Staphylococcus aureus spsA – Signal peptidase I

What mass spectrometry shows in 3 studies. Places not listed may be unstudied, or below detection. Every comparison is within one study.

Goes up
- S. aureus Newman cultured in TSB | crizotinib (0.5x MIC, 2 h) vs untreated | 1.8-fold (n=3)
- Staphylococcus aureus USA300 Lac (JE2) cells | 6 µM L15 (5 h) vs DMSO | 3.5-fold (n=4)
- Staphylococcus aureus USA300 JE2 cultures in BHI broth | cefazolin (16 µg/mL) vs untreated | 4-fold (n=3)